# Equus caballus Rho GDP-dissociation inhibitor 1 (ARHGDIA)

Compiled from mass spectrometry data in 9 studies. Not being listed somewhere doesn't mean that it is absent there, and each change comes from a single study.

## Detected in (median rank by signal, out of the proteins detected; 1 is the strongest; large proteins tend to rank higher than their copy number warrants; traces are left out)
- superficial digital flexor tendon — rank 150 of 4600 (1 study)
- common digital extensor tendon — rank 160 of 3800 (1 study)
- deep digital flexor tendon — rank 210 of 3900 (1 study)
- myofibroblasts — rank 200 of 3200 (1 study)
- right ventricle — rank 280 of 4600 (1 study)
- articular cartilage — rank 230 of 3000 (1 study)
- right atrium — rank 340 of 3900 (2 studies, 270 to 400)
- endometrium — rank 250 of 2000 (1 study)
- left ventricle — rank 340 of 3600 (2 studies, 290 to 390)
- dental pulp — rank 180 of 880 (1 study)
- left atrium — rank 390 of 3100 (3 studies, 290 to 410)
- uterine fluid — rank 140 of 360 (1 study)
- yolk sac fluid — rank 220 of 660 (1 study)

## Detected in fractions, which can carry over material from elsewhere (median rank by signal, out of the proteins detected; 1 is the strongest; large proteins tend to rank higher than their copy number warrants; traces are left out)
- myofibroblasts, culture medium — rank 100 of 610 (1 study)
- co-culture, culture medium — rank 110 of 600 (1 study)